# EPS8L1 – EPS8 like 1, Canis lupus [E2QUI7]

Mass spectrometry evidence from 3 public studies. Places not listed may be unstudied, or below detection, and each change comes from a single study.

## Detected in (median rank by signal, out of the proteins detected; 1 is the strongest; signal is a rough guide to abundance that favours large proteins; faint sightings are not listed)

• mammary tumor  #1300 of 2000 (1 study)

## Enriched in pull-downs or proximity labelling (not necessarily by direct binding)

• streptavidin pull-downs of APEX2 proximity-labelled proteins from MDCK-II cells | Pals1-APEX2-EGFP with H2O2 (0 min) vs no-peroxide control | 7.8× (n=3)
• streptavidin pull-downs of APEX2 proximity-labelled proteins from MDCK-II cells | Pals1-APEX2-EGFP (0 min) vs NES-APEX2 control | 2.2× (n=4)

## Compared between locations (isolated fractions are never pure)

• gastrointestinal mucus from dogs | duodenum vs stomach | quantified only in Stomach (n=2)